**Bos taurus COL2A1 (Collagen alpha-1(II) chain) [P02459]**

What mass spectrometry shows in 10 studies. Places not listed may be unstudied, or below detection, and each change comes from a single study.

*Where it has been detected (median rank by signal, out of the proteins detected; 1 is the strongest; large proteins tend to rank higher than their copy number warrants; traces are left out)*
  blood serum [#240 of 400 (1 study)]
  embryo [#610 of 1700 (1 study)]
  vitreous humor [#560 of 1200 (1 study)]
  8-12 cell embryo [#660 of 1600 (1 study)]
  4-6 cell embryo [#690 of 1600 (1 study)]
  myoblasts [#3100 of 4800 (1 study)]

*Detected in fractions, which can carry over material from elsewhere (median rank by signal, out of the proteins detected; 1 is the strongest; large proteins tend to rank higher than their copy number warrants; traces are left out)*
  articular cartilage, culture medium [#1 of 470 (1 study)]
  bone, hydroxylamine extract of residue [#7 of 290 (1 study)]
  bone, hydroxylamine extract [#10 of 410 (1 study)]
  bone, guanidine HCl extract [#26 of 620 (1 study)]
  blood serum, filter-retained particles [#270 of 1100 (1 study)]

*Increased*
  culture medium of knee articular cartilage explants from 1-2-week-old calves | dexamethasone vs none, both with cytokines | 1.8x (n=3)
  culture medium of knee articular cartilage explants from 1-2-week-old calves | dexamethasone vs none, both with injury plus cytokines | 2.1x (n=3)

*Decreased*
  culture medium of knee articular cartilage explants from 1-2-week-old calves | TNFα/IL-6/sIL-6R cytokines vs untreated | 7x (n=3)
  culture medium of knee articular cartilage explants from 1-2-week-old calves | injury plus cytokines vs untreated | 2.9x (n=3)
  small extracellular vesicles isolated by ultracentrifugation from foetal bovine serum | heat inactivation after EV depletion vs no heat inactivation | 2.7x (n=3)
  small extracellular vesicles isolated by ultracentrifugation from foetal bovine serum | heat inactivation after EV depletion vs heat inactivation before EV depletion | 3.5x (n=3)
  primary bovine myoblast lines derived from skeletal muscle and expanded in culture | conventional differentiation medium vs undifferentiated myoblasts in myoblast medium | 2.3x (n=2)

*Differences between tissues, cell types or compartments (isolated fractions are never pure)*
  Bos taurus decellularized extracellular matrix | endometrium vs oviduct | 3.6x higher (n=10)